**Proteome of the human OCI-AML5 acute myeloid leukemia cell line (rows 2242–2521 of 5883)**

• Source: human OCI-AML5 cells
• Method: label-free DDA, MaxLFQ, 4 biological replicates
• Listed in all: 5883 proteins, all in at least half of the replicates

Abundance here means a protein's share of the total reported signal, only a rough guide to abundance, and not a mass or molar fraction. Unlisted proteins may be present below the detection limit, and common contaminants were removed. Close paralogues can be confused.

| gene | description | amount (ppm) |
| --- | --- | --- |
| KIF4A | Chromosome-associated kinesin KIF4A | 56 |
| PYM1 | Partner of Y14 and mago | 56 |
| MEPCE | 7SK snRNA methylphosphate capping enzyme | 56 |
| UBAP2 | Ubiquitin-associated protein 2 | 56 |
| GEMIN4 | Gem-associated protein 4 | 56 |
| EML3 | Echinoderm microtubule-associated protein-like 3 | 56 |
| IDH3G | Isocitrate dehydrogenase [NAD] subunit gamma, mitochondrial | 56 |
| CTCF | Transcriptional repressor CTCF | 56 |
| CRNKL1 | Crooked neck-like protein 1 | 56 |
| STAM | Signal transducing adapter molecule 1 | 56 |
| ZCCHC8 | Zinc finger CCHC domain-containing protein 8 | 56 |
| CTNND1 | Catenin delta-1 | 56 |
| MRPS35 | Small ribosomal subunit protein mS35 | 56 |
| DYNLRB1 | Dynein light chain roadblock-type 1 | 56 |
| TRMT2A | tRNA (uracil-5-)-methyltransferase homolog A | 56 |
| DYSF | Dysferlin | 56 |
| MSTO1 | Protein misato homolog 1 | 56 |
| NOL11 | Nucleolar protein 11 | 56 |
| MRPS30 | Large ribosomal subunit protein mL65 | 56 |
| PBDC1 | Protein PBDC1 | 56 |
| UTP4 | U3 small nucleolar RNA-associated protein 4 homolog | 56 |
| LY75 | Lymphocyte antigen 75 | 56 |
| GNAI3 | Guanine nucleotide-binding protein G(i) subunit alpha-3 | 55 |
| GIT1 | ARF GTPase-activating protein GIT1 | 55 |
| LRBA | Lipopolysaccharide-responsive and beige-like anchor protein | 55 |
| COX7C | Cytochrome c oxidase subunit 7C, mitochondrial | 55 |
| AAAS | Aladin | 55 |
| FECH | Ferrochelatase, mitochondrial | 55 |
| GMPPA | Mannose-1-phosphate guanylyltransferase regulatory subunit alpha | 55 |
| NDUFB9 | NADH dehydrogenase [ubiquinone] 1 beta subcomplex subunit 9 | 55 |
| PPM1F | Protein phosphatase 1F | 55 |
| DENR | Density-regulated protein | 55 |
| MRPS23 | Small ribosomal subunit protein mS23 | 55 |
| SURF4 | Surfeit locus protein 4 | 55 |
| ASAH1 | Acid ceramidase | 55 |
| CCDC88A | Girdin | 55 |
| SELPLG | P-selectin glycoprotein ligand 1 | 55 |
| CLASP1 | CLIP-associating protein 1 | 55 |
| STAG1 | Cohesin subunit SA-1 | 55 |
| REEP5 | Receptor expression-enhancing protein 5 | 55 |
| LILRB4 | Leukocyte immunoglobulin-like receptor subfamily B member 4 | 55 |
| VIRMA | Protein virilizer homolog | 55 |
| GMPR2 | GMP reductase 2 | 55 |
| NDUFA2 | NADH dehydrogenase [ubiquinone] 1 alpha subcomplex subunit 2 | 55 |
| SDF2L1 | Stromal cell-derived factor 2-like protein 1 | 55 |
| LSM7 | U6 snRNA-associated Sm-like protein LSm7 | 54 |
| PPP4R3A | Serine/threonine-protein phosphatase 4 regulatory subunit 3A | 54 |
| BCKDHA | 2-oxoisovalerate dehydrogenase subunit alpha, mitochondrial | 54 |
| SCAMP2 | Secretory carrier-associated membrane protein 2 | 54 |
| PPP1R9B | Neurabin-2 | 54 |
| SH3GLB2 | Endophilin-B2 | 54 |
| ASH2L | Set1/Ash2 histone methyltransferase complex subunit ASH2 | 54 |
| PML | Protein PML | 54 |
| GLUL | Glutamine synthetase | 54 |
| MRPL44 | Large ribosomal subunit protein mL44 | 54 |
| PPIE | Peptidyl-prolyl cis-trans isomerase E | 54 |
| RNF126 | E3 ubiquitin-protein ligase RNF126 | 54 |
| KPNA6 | Importin subunit alpha-7 | 54 |
| TRAPPC8 | Trafficking protein particle complex subunit 8 | 54 |
| EIF2B4 | Translation initiation factor eIF2B subunit delta | 54 |
| PUM1 | Pumilio homolog 1 | 54 |
| ADGRE5 | Adhesion G protein-coupled receptor E5 | 54 |
| SLC4A1AP | Kanadaptin | 54 |
| JPT2 | Jupiter microtubule associated homolog 2 | 54 |
| GNS | N-acetylglucosamine-6-sulfatase | 54 |
| BAG3 | BAG family molecular chaperone regulator 3 | 54 |
| ARHGAP30 | Rho GTPase-activating protein 30 | 53 |
| MYO1C | Unconventional myosin-Ic | 53 |
| HEATR3 | HEAT repeat-containing protein 3 | 53 |
| ZNF143 | Zinc finger protein 143 | 53 |
| RPA3 | Replication protein A 14 kDa subunit | 53 |
| PDIA5 | Protein disulfide-isomerase A5 | 53 |
| MTPAP | Poly(A) RNA polymerase, mitochondrial | 53 |
| UFD1 | Ubiquitin recognition factor in ER-associated degradation protein 1 | 53 |
| KIFC1 | Kinesin-like protein KIFC1 | 53 |
| TAPBP | Tapasin | 53 |
| MCTS1 | Malignant T-cell-amplified sequence 1 | 53 |
| PRP4K | Serine/threonine-protein kinase PRP4 homolog | 53 |
| POLA1 | DNA polymerase alpha catalytic subunit | 53 |
| PPIL4 | Peptidyl-prolyl cis-trans isomerase-like 4 | 53 |
| ASF1B | Histone chaperone ASF1B | 53 |
| NMI | N-myc-interactor | 53 |
| GTF2B | Transcription initiation factor IIB | 53 |
| DHX29 | ATP-dependent RNA helicase DHX29 | 53 |
| PPP4R2 | Serine/threonine-protein phosphatase 4 regulatory subunit 2 | 53 |
| PCYT1A | Choline-phosphate cytidylyltransferase A | 53 |
| ACAP2 | Arf-GAP with coiled-coil, ANK repeat and PH domain-containing protein 2 | 53 |
| MRPL39 | Large ribosomal subunit protein mL39 | 53 |
| UBLCP1 | Ubiquitin-like domain-containing CTD phosphatase 1 | 53 |
| LSM3 | U6 snRNA-associated Sm-like protein LSm3 | 53 |
| MRPL13 | Large ribosomal subunit protein uL13m | 53 |
| GNA15 | Guanine nucleotide-binding protein subunit alpha-15 | 53 |
| LARP7 | La-related protein 7 | 52 |
| DIMT1 | Dimethyladenosine transferase | 52 |
| DEF6 | Differentially expressed in FDCP 6 homolog | 52 |
| CD2AP | CD2-associated protein | 52 |
| ALAD | Delta-aminolevulinic acid dehydratase | 52 |
| VPS16 | Vacuolar protein sorting-associated protein 16 homolog | 52 |
| ATP6V0D1 | V-type proton ATPase subunit d 1 | 52 |
| SSU72 | RNA polymerase II subunit A C-terminal domain phosphatase SSU72 | 52 |
| EIF2B5 | Translation initiation factor eIF2B subunit epsilon | 52 |
| MAP4K4 | Mitogen-activated protein kinase kinase kinase kinase 4 | 52 |
| TFG | Protein TFG | 52 |
| PSMB5 | Proteasome subunit beta type-5 | 52 |
| IFIT5 | Interferon-induced protein with tetratricopeptide repeats 5 | 52 |
| EXOSC9 | Exosome complex component RRP45 | 52 |
| LAT2 | Linker for activation of T-cells family member 2 | 52 |
| IRAG2 | Inositol 1,4,5-triphosphate receptor associated 2 | 52 |
| GOLM1 | Golgi membrane protein 1 | 52 |
| SLC25A19 | Mitochondrial thiamine pyrophosphate carrier | 52 |
| PRKCB | Protein kinase C beta type | 52 |
| PI4KA | Phosphatidylinositol 4-kinase alpha | 52 |
| PIP4K2A | Phosphatidylinositol 5-phosphate 4-kinase type-2 alpha | 52 |
| PRIM1 | DNA primase small subunit | 52 |
| VAPB | Vesicle-associated membrane protein-associated protein B/C | 51 |
| SPEN | Msx2-interacting protein | 51 |
| WDR33 | pre-mRNA 3' end processing protein WDR33 | 51 |
| PPIG | Peptidyl-prolyl cis-trans isomerase G | 51 |
| SSR3 | Translocon-associated protein subunit gamma | 51 |
| MRPL45 | Large ribosomal subunit protein mL45 | 51 |
| ZC3H7A | Zinc finger CCCH domain-containing protein 7A | 51 |
| PRKRA | Interferon-inducible double-stranded RNA-dependent protein kinase activator A | 51 |
| PREB | Guanine nucleotide-exchange factor SEC12 | 51 |
| TACC1 | Transforming acidic coiled-coil-containing protein 1 | 51 |
| PRKACB | cAMP-dependent protein kinase catalytic subunit beta | 51 |
| PHF3 | PHD finger protein 3 | 51 |
| ZC3H18 | Zinc finger CCCH domain-containing protein 18 | 51 |
| IL16 | Pro-interleukin-16 | 51 |
| NSUN5 | 28S rRNA (cytosine-C(5))-methyltransferase | 51 |
| DIABLO | Diablo IAP-binding mitochondrial protein | 51 |
| NVL | Nuclear valosin-containing protein-like | 51 |
| GTF2E2 | Transcription initiation factor IIE subunit beta | 51 |
| TRIM22 | E3 ubiquitin-protein ligase TRIM22 | 51 |
| GOLGA2 | Golgin subfamily A member 2 | 51 |
| STRN | Striatin | 51 |
| POLR2E | DNA-directed RNA polymerases I, II, and III subunit RPABC1 | 51 |
| RNMT | mRNA cap guanine-N(7) methyltransferase | 51 |
| TONSL | Tonsoku-like protein | 51 |
| LYST | Lysosomal-trafficking regulator | 51 |
| SEL1L | Protein sel-1 homolog 1 | 51 |
| MRRF | Ribosome-recycling factor, mitochondrial | 51 |
| BACC1 | BPTF-associated chromatin complex component 1 | 50 |
| MAP7D3 | MAP7 domain-containing protein 3 | 50 |
| GTPBP1 | GTP-binding protein 1 | 50 |
| FTH1 | Ferritin heavy chain | 50 |
| FNTA | Protein farnesyltransferase/geranylgeranyltransferase type-1 subunit alpha | 50 |
| HOOK3 | Protein Hook homolog 3 | 50 |
| GCLC | Glutamate--cysteine ligase catalytic subunit | 50 |
| KRR1 | KRR1 small subunit processome component homolog | 50 |
| DAD1 | Dolichyl-diphosphooligosaccharide--protein glycosyltransferase subunit DAD1 | 50 |
| PDLIM5 | PDZ and LIM domain protein 5 | 50 |
| CHMP4A | Charged multivesicular body protein 4a | 50 |
| ABCD3 | ATP-binding cassette sub-family D member 3 | 50 |
| TUBB2B | Tubulin beta-2B chain | 50 |
| EXOC2 | Exocyst complex component 2 | 50 |
| SLC7A5 | Large neutral amino acids transporter small subunit 1 | 50 |
| CNOT9 | CCR4-NOT transcription complex subunit 9 | 50 |
| SBNO1 | Protein strawberry notch homolog 1 | 50 |
| TACC3 | Transforming acidic coiled-coil-containing protein 3 | 50 |
| SURF6 | Surfeit locus protein 6 | 50 |
| FOXK1 | Forkhead box protein K1 | 50 |
| DUSP23 | Dual specificity protein phosphatase 23 | 50 |
| ATP6V0A1 | V-type proton ATPase 116 kDa subunit a 1 | 50 |
| ARHGEF7 | Rho guanine nucleotide exchange factor 7 | 50 |
| PRIM2 | DNA primase large subunit | 50 |
| CBX1 | Chromobox protein homolog 1 | 50 |
| EDC3 | Enhancer of mRNA-decapping protein 3 | 49 |
| MFSD10 | Major facilitator superfamily domain-containing protein 10 | 49 |
| CCNT1 | Cyclin-T1 | 49 |
| ARF6 | ADP-ribosylation factor 6 | 49 |
| DRAP1 | Dr1-associated corepressor | 49 |
| POFUT1 | GDP-fucose protein O-fucosyltransferase 1 | 49 |
| EXOC7 | Exocyst complex component 7 | 49 |
| TP53BP1 | TP53-binding protein 1 | 49 |
| CHD2 | Chromodomain-helicase-DNA-binding protein 2 | 49 |
| MRPS16 | Small ribosomal subunit protein bS16m | 49 |
| SPCS3 | Signal peptidase complex subunit 3 | 49 |
| ARPP19 | cAMP-regulated phosphoprotein 19 | 49 |
| PRRC1 | Protein PRRC1 | 49 |
| GPATCH4 | G patch domain-containing protein 4 | 49 |
| TFB2M | Dimethyladenosine transferase 2, mitochondrial | 49 |
| DERA | Deoxyribose-phosphate aldolase | 49 |
| NIPSNAP2 | Protein NipSnap homolog 2 | 49 |
| DPM1 | Dolichol-phosphate mannosyltransferase subunit 1 | 49 |
| RNASE2 | Non-secretory ribonuclease | 49 |
| IGFBP7 | Insulin-like growth factor-binding protein 7 | 49 |
| CUX1 | Homeobox protein cut-like 1 | 49 |
| CCDC86 | Coiled-coil domain-containing protein 86 | 49 |
| CORO1B | Coronin-1B | 49 |
| PHF6 | PHD finger protein 6 | 49 |
| LCP2 | Lymphocyte cytosolic protein 2 | 49 |
| LRCH3 | DISP complex protein LRCH3 | 49 |
| GLRX5 | Glutaredoxin-related protein 5, mitochondrial | 49 |
| ARSB | Arylsulfatase B | 49 |
| BCAT2 | Branched-chain-amino-acid aminotransferase, mitochondrial | 49 |
| PGM2L1 | Glucose 1,6-bisphosphate synthase | 49 |
| DOCK5 | Dedicator of cytokinesis protein 5 | 49 |
| STAU2 | Double-stranded RNA-binding protein Staufen homolog 2 | 49 |
| DDX51 | ATP-dependent RNA helicase DDX51 | 49 |
| COIL | Coilin | 49 |
| SHC1 | SHC-transforming protein 1 | 49 |
| USP48 | Ubiquitin carboxyl-terminal hydrolase 48 | 49 |
| CSTF2 | Cleavage stimulation factor subunit 2 | 49 |
| MAP2K1 | Dual specificity mitogen-activated protein kinase kinase 1 | 49 |
| GTF3C4 | General transcription factor 3C polypeptide 4 | 48 |
| GNG10/DNAJC25 | Guanine nucleotide-binding protein G(I)/G(S)/G(O) subunit gamma-10 | 48 |
| USP47 | Ubiquitin carboxyl-terminal hydrolase 47 | 48 |
| CLEC11A | C-type lectin domain family 11 member A | 48 |
| BABAM1 | BRISC and BRCA1-A complex member 1 | 48 |
| WIZ | Protein Wiz | 48 |
| RMDN1 | Regulator of microtubule dynamics protein 1 | 48 |
| MAP2K3 | Dual specificity mitogen-activated protein kinase kinase 3 | 48 |
| DDX10 | Probable ATP-dependent RNA helicase DDX10 | 48 |
| NIP7 | 60S ribosome subunit biogenesis protein NIP7 homolog | 48 |
| BPTF | Nucleosome-remodeling factor subunit BPTF | 48 |
| EML4 | Echinoderm microtubule-associated protein-like 4 | 48 |
| FRYL | Protein furry homolog-like | 48 |
| LSM12 | Protein LSM12 | 48 |
| ASAP1 | Arf-GAP with SH3 domain, ANK repeat and PH domain-containing protein 1 | 48 |
| CGAS | Cyclic GMP-AMP synthase | 48 |
| QDPR | Dihydropteridine reductase | 48 |
| DDX52 | Probable ATP-dependent RNA helicase DDX52 | 48 |
| PLK1 | Serine/threonine-protein kinase PLK1 | 48 |
| MRPL14 | Large ribosomal subunit protein uL14m | 48 |
| ASNS | Asparagine synthetase [glutamine-hydrolyzing] | 48 |
| NFS1 | Cysteine desulfurase | 48 |
| PFDN4 | Prefoldin subunit 4 | 48 |
| UBE4A | Ubiquitin conjugation factor E4 A | 48 |
| EXOSC8 | Exosome complex component RRP43 | 48 |
| FAHD2A | Oxaloacetate tautomerase FAHD2A, mitochondrial | 48 |
| THYN1 | Thymocyte nuclear protein 1 | 48 |
| MRPL19 | Large ribosomal subunit protein bL19m | 48 |
| WDR26 | WD repeat-containing protein 26 | 48 |
| PTPN23 | Tyrosine-protein phosphatase non-receptor type 23 | 48 |
| MCCC1 | Methylcrotonoyl-CoA carboxylase subunit alpha, mitochondrial | 47 |
| INTS13 | Integrator complex subunit 13 | 47 |
| PCYT2 | Ethanolamine-phosphate cytidylyltransferase | 47 |
| CHID1 | Chitinase domain-containing protein 1 | 47 |
| MRPS25 | Small ribosomal subunit protein mS25 | 47 |
| ABRAXAS2 | BRISC complex subunit Abraxas 2 | 47 |
| SMARCB1 | SWI/SNF-related matrix-associated actin-dependent regulator of chromatin subfamily B member 1 | 47 |
| THUMPD1 | THUMP domain-containing protein 1 | 47 |
| EXOC3 | Exocyst complex component 3 | 47 |
| EFL1 | Elongation factor-like GTPase 1 | 47 |
| PPIL1 | Peptidyl-prolyl cis-trans isomerase-like 1 | 47 |
| NUP58 | Nucleoporin p58/p45 | 47 |
| UTP3 | Something about silencing protein 10 | 47 |
| SEC23A | Protein transport protein Sec23A | 47 |
| MRPL15 | Large ribosomal subunit protein uL15m | 47 |
| ACADSB | Short/branched chain specific acyl-CoA dehydrogenase, mitochondrial | 47 |
| CRYZ | Quinone oxidoreductase | 47 |
| PAIP1 | Polyadenylate-binding protein-interacting protein 1 | 47 |
| NPTN | Neuroplastin | 47 |
| AATF | Protein AATF | 47 |
| TMED4 | Transmembrane emp24 domain-containing protein 4 | 47 |
| ENOPH1 | Enolase-phosphatase E1 | 47 |
| AP3S1 | AP-3 complex subunit sigma-1 | 47 |
| RREB1 | Ras-responsive element-binding protein 1 | 47 |
| GLYR1 | Cytokine-like nuclear factor N-PAC | 47 |
| SETX | Probable helicase senataxin | 47 |
| RIOX1 | Ribosomal oxygenase 1 | 47 |
| PMVK | Phosphomevalonate kinase | 47 |
| DHFR | Dihydrofolate reductase | 47 |
| SQSTM1 | Sequestosome-1 | 47 |
| GAMT | Guanidinoacetate N-methyltransferase | 47 |
| CHMP7 | Charged multivesicular body protein 7 | 47 |
| WDR75 | WD repeat-containing protein 75 | 47 |
| POGZ | Pogo transposable element with ZNF domain | 47 |
| SMAP2 | Stromal membrane-associated protein 2 | 47 |
| SHOC2 | Leucine-rich repeat protein SHOC-2 | 47 |
| MRPL47 | Large ribosomal subunit protein uL29m | 47 |
| AARS2 | Alanine--tRNA ligase, mitochondrial | 46 |
| ZC3HC1 | Zinc finger C3HC-type protein 1 | 46 |
| WDFY1 | WD repeat and FYVE domain-containing protein 1 | 46 |
| LUC7L | Putative RNA-binding protein Luc7-like 1 | 46 |
| GMPPB | Mannose-1-phosphate guanylyltransferase catalytic subunit beta | 46 |
| RTCA | RNA 3'-terminal phosphate cyclase | 46 |
| MESD | LRP chaperone MESD | 46 |
| RALA | Ras-related protein Ral-A | 46 |
| RCN2 | Reticulocalbin-2 | 46 |